**LOC100858460 Uncharacterized protein in Gallus gallus [A0A3Q3ALT4]**

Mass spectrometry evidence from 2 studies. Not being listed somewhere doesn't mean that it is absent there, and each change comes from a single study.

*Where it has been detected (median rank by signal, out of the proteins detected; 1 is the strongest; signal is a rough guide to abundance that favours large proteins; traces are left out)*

• bursa of Fabricius (Gallus gallus with Reticuloendotheliosis virus)  #3500 of 5600 (1 study)

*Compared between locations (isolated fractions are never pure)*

• Gallus gallus embryo cells | migrasomes (collagen) vs cell body | 1.7x lower (n=3)
• Gallus gallus embryo cells | migrasomes (trypsin) vs cell body | 1.8x lower (n=2)